# DNA replication licensing factor MCM7 (5567850), Aedes aegypti [Q17ML5]

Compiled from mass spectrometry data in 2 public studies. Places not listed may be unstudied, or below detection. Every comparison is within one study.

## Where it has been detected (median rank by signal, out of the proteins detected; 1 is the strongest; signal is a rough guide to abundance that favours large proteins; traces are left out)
* embryo (Aedes aegypti with Wolbachia pipientis) | rank 450 of 1000 (1 study)
* Aag-2 cells (Aedes aegypti with Chikungunya virus) | rank 800 of 1300 (1 study)
* Aag-2 cells | rank 930 of 1400 (1 study)

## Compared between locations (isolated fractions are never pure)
* Aedes aegypti | early embryo vs testis | quantified only in embryo (n=3)